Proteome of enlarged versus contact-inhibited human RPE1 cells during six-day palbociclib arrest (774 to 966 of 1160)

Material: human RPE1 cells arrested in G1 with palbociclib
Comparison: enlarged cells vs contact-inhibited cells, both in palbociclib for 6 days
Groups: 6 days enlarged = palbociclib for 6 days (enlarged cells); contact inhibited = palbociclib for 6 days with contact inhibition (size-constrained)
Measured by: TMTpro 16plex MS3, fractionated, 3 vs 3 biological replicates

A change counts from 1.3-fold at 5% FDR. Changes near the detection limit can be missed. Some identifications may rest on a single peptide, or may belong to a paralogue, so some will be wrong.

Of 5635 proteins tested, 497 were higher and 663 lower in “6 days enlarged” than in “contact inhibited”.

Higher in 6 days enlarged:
gene	protein	fold	same_direction_in	q
LACTB2	Endoribonuclease LACTB2	1.4-fold	3/3	1e-05
ECE1	Endothelin-converting enzyme 1	1.4-fold	3/3	4e-05
PMPCA	Mitochondrial-processing peptidase subunit alpha	1.4-fold	3/3	9e-06
PSMD5	26S proteasome non-ATPase regulatory subunit 5	1.4-fold	3/3	9e-06
TXN	Thioredoxin	1.4-fold	3/3	5e-05
ICAM1	Intercellular adhesion molecule 1	1.4-fold	3/3	0.02
MVP	Major vault protein	1.4-fold	3/3	3e-06
CYP20A1	Cytochrome P450 20A1	1.4-fold	3/3	0.003
ACSL4	Long-chain-fatty-acid--CoA ligase 4	1.4-fold	3/3	5e-06
PALS1	Protein PALS1	1.4-fold	3/3	4e-05
RGS10	Regulator of G-protein signaling 10	1.4-fold	3/3	3e-05
RRAS2	Ras-related protein R-Ras2	1.4-fold	3/3	6e-06
PMM1	Phosphomannomutase 1	1.4-fold	3/3	0.007
GBP1	Guanylate-binding protein 1	1.4-fold	3/3	9e-06
MIB1	E3 ubiquitin-protein ligase MIB1	1.4-fold	3/3	0.02
SYNGR2	Synaptogyrin-2	1.4-fold	3/3	0.0004
OR14J1	Olfactory receptor 14J1	1.4-fold	3/3	0.03
MCAT	Malonyl-CoA-acyl carrier protein transacylase, mitochondrial	1.3-fold	3/3	0.02
SPRING1	SREBP regulating gene protein	1.3-fold	3/3	9e-05
MARK3	MAP/microtubule affinity-regulating kinase 3	1.3-fold	3/3	0.0006
ARL6IP1	ADP-ribosylation factor-like protein 6-interacting protein 1	1.3-fold	3/3	0.0007
PTGR1	Prostaglandin reductase 1	1.3-fold	3/3	1e-05
PRMT5	Protein arginine N-methyltransferase 5	1.3-fold	3/3	5e-06
ITGB1	Integrin beta-1	1.3-fold	3/3	5e-06
FAHD2B	Oxaloacetate tautomerase FAHD2B, mitochondrial	1.3-fold	3/3	5e-06
ZDHHC21	Palmitoyltransferase ZDHHC21	1.3-fold	3/3	0.02
PKP2	Plakophilin-2	1.3-fold	3/3	0.0001
GLS	Glutaminase kidney isoform, mitochondrial	1.3-fold	3/3	5e-06
OSBPL3	Oxysterol-binding protein-related protein 3	1.3-fold	3/3	3e-05
PSMF1	Proteasome inhibitor PI31 subunit	1.3-fold	3/3	0.0006
GRPEL1	GrpE protein homolog 1, mitochondrial	1.3-fold	3/3	6e-06
DHRS7	Dehydrogenase/reductase SDR family member 7	1.3-fold	3/3	0.0005
SLC30A1	Proton-coupled zinc antiporter SLC30A1	1.3-fold	3/3	9e-05
TAP1	Antigen peptide transporter 1	1.3-fold	3/3	0.0003
STK26	Serine/threonine-protein kinase 26	1.3-fold	3/3	0.02
ARFIP2	Arfaptin-2	1.3-fold	3/3	0.004
LBR	Delta(14)-sterol reductase LBR	1.3-fold	3/3	8e-05
DPP9	Dipeptidyl peptidase 9	1.3-fold	3/3	6e-06
CEP131	Centrosomal protein of 131 kDa	1.3-fold	3/3	0.003
RPS6	Small ribosomal subunit protein eS6	1.3-fold	3/3	0.0002
LAMA4	Laminin subunit alpha-4	1.3-fold	3/3	1e-05
PGRMC1	Membrane-associated progesterone receptor component 1	1.3-fold	3/3	5e-06
EPS8L2	Epidermal growth factor receptor kinase substrate 8-like protein 2	1.3-fold	3/3	0.0002
SEC22B	Vesicle-trafficking protein SEC22b	1.3-fold	3/3	6e-06
DYNLRB1	Dynein light chain roadblock-type 1	1.3-fold	3/3	0.001
DGKA	Diacylglycerol kinase alpha	1.3-fold	3/3	7e-06
TPBG	Trophoblast glycoprotein	1.3-fold	3/3	9e-05
ANO10	Anoctamin-10	1.3-fold	3/3	9e-06
HSD17B12	Very-long-chain 3-oxoacyl-CoA reductase	1.3-fold	3/3	7e-06
CYB5B	Cytochrome b5 type B	1.3-fold	3/3	7e-06
SIPA1L1	Signal-induced proliferation-associated 1-like protein 1	1.3-fold	3/3	0.02
CDK4	Cyclin-dependent kinase 4	1.3-fold	3/3	0.0002
NMI	N-myc-interactor	1.3-fold	3/3	0.0009
PSME1	Proteasome activator complex subunit 1	1.3-fold	3/3	7e-06
QSOX1	Sulfhydryl oxidase 1	1.3-fold	3/3	0.002
ITGB6	Integrin beta-6	1.3-fold	3/3	2e-05
PAK1	Serine/threonine-protein kinase PAK 1	1.3-fold	3/3	0.0004
PSMB8	Proteasome subunit beta type-8	1.3-fold	3/3	7e-05
STK10	Serine/threonine-protein kinase 10	1.3-fold	3/3	0.0005
CPTP	Ceramide-1-phosphate transfer protein	1.3-fold	3/3	0.03
TPST2	Protein-tyrosine sulfotransferase 2	1.3-fold	3/3	0.04
PDCD4	Programmed cell death protein 4	1.3-fold	3/3	0.003
PIP4K2C	Phosphatidylinositol 5-phosphate 4-kinase type-2 gamma	1.3-fold	3/3	1e-05
CANT1	Soluble calcium-activated nucleotidase 1	1.3-fold	3/3	0.001
DCTD	Deoxycytidylate deaminase	1.3-fold	3/3	4e-05
CYP51A1	Lanosterol 14-alpha demethylase	1.3-fold	3/3	9e-06
GSS	Glutathione synthetase	1.3-fold	3/3	7e-06
AHCY	Adenosylhomocysteinase	1.3-fold	3/3	1e-05
FABP5	Fatty acid-binding protein 5	1.3-fold	3/3	9e-05
UNC13B	Protein unc-13 homolog B	1.3-fold	3/3	0.04
ITGA3	Integrin alpha-3	1.3-fold	3/3	2e-05
UCHL5	Ubiquitin carboxyl-terminal hydrolase isozyme L5	1.3-fold	3/3	4e-05
POP1	Ribonucleases P/MRP protein subunit POP1	1.3-fold	3/3	0.0004
NUDT1	Oxidized purine nucleoside triphosphate hydrolase	1.3-fold	3/3	0.03
PTRH2	Peptidyl-tRNA hydrolase 2, mitochondrial	1.3-fold	3/3	1e-05
TMED1	Transmembrane emp24 domain-containing protein 1	1.3-fold	3/3	0.01
QDPR	Dihydropteridine reductase	1.3-fold	3/3	0.002
CUEDC2	CUE domain-containing protein 2	1.3-fold	3/3	0.04
TAPBP	Tapasin	1.3-fold	3/3	0.0005
COMMD4	COMM domain-containing protein 4	1.3-fold	3/3	3e-05
VAV2	Guanine nucleotide exchange factor VAV2	1.3-fold	3/3	0.009
RB1	Retinoblastoma-associated protein	1.3-fold	3/3	0.0002
PPM1F	Protein phosphatase 1F	1.3-fold	3/3	1e-05
PPP6R1	Serine/threonine-protein phosphatase 6 regulatory subunit 1	1.3-fold	3/3	0.0005
MRPS34	Small ribosomal subunit protein mS34	1.3-fold	3/3	9e-05
SYNRG	Synergin gamma	1.3-fold	3/3	0.02
USP13	Ubiquitin carboxyl-terminal hydrolase 13	1.3-fold	3/3	0.003
PRDX6	Peroxiredoxin-6	1.3-fold	3/3	7e-06
ECPAS	Proteasome adapter and scaffold protein ECM29	1.3-fold	3/3	1e-05
DCTPP1	dCTP pyrophosphatase 1	1.3-fold	3/3	0.002
SEC23B	Protein transport protein Sec23B	1.3-fold	3/3	2e-05
GIPC1	PDZ domain-containing protein GIPC1	1.3-fold	3/3	3e-05
LYPLA2	Acyl-protein thioesterase 2	1.3-fold	3/3	0.0003
SERPINE1	Plasminogen activator inhibitor 1	1.3-fold	3/3	1e-05
AGTRAP	Type-1 angiotensin II receptor-associated protein	1.3-fold	3/3	0.02
OPTN	Optineurin	1.3-fold	3/3	1e-05
DPP3	Dipeptidyl peptidase 3	1.3-fold	3/3	1e-05

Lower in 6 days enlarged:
gene	protein	fold	same_direction_in	q
VPS13A	Intermembrane lipid transfer protein VPS13A	1.4-fold	3/3	0.02
PDS5B	Sister chromatid cohesion protein PDS5 homolog B	1.4-fold	3/3	2e-05
SF1	Splicing factor 1	1.4-fold	3/3	5e-05
PGK1	Phosphoglycerate kinase 1	1.4-fold	3/3	1e-06
ANP32A	Acidic leucine-rich nuclear phosphoprotein 32 family member A	1.4-fold	3/3	2e-06
PRPF38B	Pre-mRNA-splicing factor 38B	1.4-fold	3/3	0.001
RAVER1	Ribonucleoprotein PTB-binding 1	1.4-fold	3/3	0.005
TMCO3	Transmembrane and coiled-coil domain-containing protein 3	1.4-fold	3/3	1e-05
CYBRD1	Plasma membrane ascorbate-dependent reductase CYBRD1	1.4-fold	3/3	0.002
UTS2	Urotensin-2	1.4-fold	3/3	4e-05
CDKN2A	Cyclin-dependent kinase inhibitor 2A	1.4-fold	3/3	5e-06
SPIN1	Spindlin-1	1.4-fold	3/3	0.04
AGPAT4	1-acyl-sn-glycerol-3-phosphate acyltransferase delta	1.4-fold	3/3	0.04
NCBP2	Nuclear cap-binding protein subunit 2	1.4-fold	3/3	0.006
PTK7	Inactive tyrosine-protein kinase 7	1.4-fold	3/3	4e-06
DNAJC3	DnaJ homolog subfamily C member 3	1.4-fold	3/3	1e-06
RBM22	Pre-mRNA-splicing factor RBM22	1.4-fold	3/3	3e-05
GBA1	Lysosomal acid glucosylceramidase	1.4-fold	3/3	3e-05
TMED7	Transmembrane emp24 domain-containing protein 7	1.4-fold	3/3	1e-06
GANAB	Neutral alpha-glucosidase AB	1.4-fold	3/3	4e-06
HMGN2	Non-histone chromosomal protein HMG-17	1.4-fold	3/3	5e-05
SLC16A7	Monocarboxylate transporter 2	1.4-fold	3/3	6e-05
DYNC2H1	Cytoplasmic dynein 2 heavy chain 1	1.4-fold	3/3	3e-05
E2F4	Transcription factor E2F4	1.4-fold	3/3	0.02
SDF2	Stromal cell-derived factor 2	1.4-fold	3/3	0.0003
BAZ1B	Tyrosine-protein kinase BAZ1B	1.4-fold	3/3	3e-05
GNB4	Guanine nucleotide-binding protein subunit beta-4	1.4-fold	3/3	0.0002
ALAD	Delta-aminolevulinic acid dehydratase	1.4-fold	3/3	1e-05
LEMD2	LEM domain-containing protein 2	1.4-fold	3/3	0.0004
TIMM29	Mitochondrial import inner membrane translocase subunit Tim29	1.4-fold	3/3	0.02
CCDC168	Leucine-rich repeat transmembrane protein CCDC168	1.4-fold	3/3	0.01
EHD2	EH domain-containing protein 2	1.4-fold	3/3	4e-06
TCEAL4	Transcription elongation factor A protein-like 4	1.4-fold	3/3	1e-05
MAN2B1	Lysosomal alpha-mannosidase	1.4-fold	3/3	1e-05
CD58	Lymphocyte function-associated antigen 3	1.4-fold	3/3	0.03
PML	Protein PML	1.4-fold	3/3	1e-05
DCAF7	DDB1- and CUL4-associated factor 7	1.4-fold	3/3	0.0001
CALR	Calreticulin	1.4-fold	3/3	2e-06
SCPEP1	Retinoid-inducible serine carboxypeptidase	1.4-fold	3/3	0.0005
LSM14A	Protein LSM14 homolog A	1.4-fold	3/3	6e-06
GRN	Progranulin	1.4-fold	3/3	0.0001
LMNB2	Lamin-B2	1.4-fold	3/3	2e-06
HINT2	Adenosine 5'-monophosphoramidase HINT2	1.4-fold	3/3	0.0001
SPCS1	Signal peptidase complex subunit 1	1.4-fold	3/3	0.02
SIN3A	Paired amphipathic helix protein Sin3a	1.4-fold	3/3	0.003
TMEM87A	Transmembrane protein 87A	1.4-fold	3/3	4e-05
SLC39A7	Zinc transporter SLC39A7	1.4-fold	3/3	3e-05
GALNT10	Polypeptide N-acetylgalactosaminyltransferase 10	1.4-fold	3/3	3e-05
CBX1	Chromobox protein homolog 1	1.4-fold	3/3	0.0003
SORBS3	Vinexin	1.4-fold	3/3	6e-06
HYOU1	Hypoxia up-regulated protein 1	1.4-fold	3/3	4e-06
ADD3	Gamma-adducin	1.4-fold	3/3	4e-06
GABPB1	GA-binding protein subunit beta-1	1.4-fold	3/3	0.0003
CHSY3	Chondroitin sulfate synthase 3	1.4-fold	3/3	0.0006
GTF3C2	General transcription factor 3C polypeptide 2	1.4-fold	3/3	0.0008
NAT14	Probable N-acetyltransferase 14	1.4-fold	3/3	0.0003
KIAA1143	Uncharacterized protein KIAA1143	1.4-fold	3/3	0.01
AGO2	Protein argonaute-2	1.4-fold	3/3	1e-05
CD2BP2	CD2 antigen cytoplasmic tail-binding protein 2	1.4-fold	3/3	0.006
NME3	Nucleoside diphosphate kinase 3	1.4-fold	3/3	3e-05
DDX5	Probable ATP-dependent RNA helicase DDX5	1.4-fold	3/3	2e-06
PDLIM5	PDZ and LIM domain protein 5	1.4-fold	3/3	8e-06
DBR1	Lariat debranching enzyme	1.4-fold	3/3	0.001
SUMO2	Small ubiquitin-related modifier 2	1.4-fold	3/3	6e-05
WIZ	Protein Wiz	1.4-fold	3/3	0.04
CSRP2	Cysteine and glycine-rich protein 2	1.4-fold	3/3	0.0001
SRSF2	Serine/arginine-rich splicing factor 2	1.4-fold	3/3	2e-05
CD9	CD9 antigen	1.4-fold	3/3	0.0001
PQBP1	Polyglutamine-binding protein 1	1.4-fold	3/3	8e-05
ALDH6A1	Methylmalonate-semialdehyde/malonate-semialdehyde dehydrogenase [acylating], mitochondrial	1.4-fold	3/3	0.0003
SDC2	Syndecan-2	1.4-fold	3/3	0.0004
TGFBI	Transforming growth factor-beta-induced protein ig-h3	1.4-fold	3/3	0.0008
RBM19	Probable RNA-binding protein 19	1.4-fold	3/3	0.003
CHMP2A	Charged multivesicular body protein 2a	1.4-fold	3/3	0.0002
PPM1A	Protein phosphatase 1A	1.4-fold	3/3	5e-05
ATF1	Cyclic AMP-dependent transcription factor ATF-1	1.4-fold	3/3	8e-05
AKR1B10	Aldo-keto reductase family 1 member B10	1.4-fold	3/3	0.002
TPM4	Tropomyosin alpha-4 chain	1.4-fold	3/3	0.001
RAB33B	Ras-related protein Rab-33B	1.4-fold	3/3	0.008
C11orf54	Ester hydrolase C11orf54	1.4-fold	3/3	5e-06
SLC7A11	Cystine/glutamate transporter	1.4-fold	3/3	0.03
SYVN1	E3 ubiquitin-protein ligase synoviolin	1.4-fold	3/3	0.003
CD55	Complement decay-accelerating factor	1.4-fold	3/3	3e-05
PRKCSH	Glucosidase 2 subunit beta	1.4-fold	3/3	2e-06
ABLIM1	Actin-binding LIM protein 1	1.4-fold	3/3	4e-05
RNMT	mRNA cap guanine-N(7) methyltransferase	1.4-fold	3/3	2e-05
NAIP	Baculoviral IAP repeat-containing protein 1	1.4-fold	3/3	0.05
BICC1	Protein bicaudal C homolog 1	1.4-fold	3/3	0.001
TKT	Transketolase	1.4-fold	3/3	6e-06
SRSF1	Serine/arginine-rich splicing factor 1	1.4-fold	3/3	2e-06
NAGLU	Alpha-N-acetylglucosaminidase	1.4-fold	3/3	6e-05
CLIP2	CAP-Gly domain-containing linker protein 2	1.4-fold	3/3	3e-05
TRAPPC2L	Trafficking protein particle complex subunit 2-like protein	1.4-fold	3/3	0.01
FN1	Fibronectin	1.4-fold	3/3	3e-06
BCAM	Basal cell adhesion molecule	1.4-fold	3/3	0.007
TMA16	Translation machinery-associated protein 16	1.4-fold	3/3	0.002